Small molecules in culture supernatant of the cyanobacterium Synechococcus elongatus PCC 6301

Synechococcus elongatus PCC 6301 is a unicellular freshwater cyanobacterium widely used in studies of photosynthesis. Its spent medium was concentrated by solid-phase extraction and analysed by reverse-phase LC-MS/MS in a screen of cyanobacterial extracts against the protease chymotrypsin. Identifications rest on spectral library matches.

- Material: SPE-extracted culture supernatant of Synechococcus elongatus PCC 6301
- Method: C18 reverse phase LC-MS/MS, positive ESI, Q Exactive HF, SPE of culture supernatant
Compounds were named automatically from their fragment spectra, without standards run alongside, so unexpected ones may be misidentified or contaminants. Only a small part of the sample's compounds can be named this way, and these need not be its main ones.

6-Propionylpteridine-2,4(1H,3H)-dione; cyclo(Tyr-Pro); Dihydroactinidiolide; Loliolide; Lumichrome.

Loliolide and dihydroactinidiolide arise from oxidative breakdown of carotenoids. Lumichrome and a pteridine-dione reflect cofactor-related chemistry.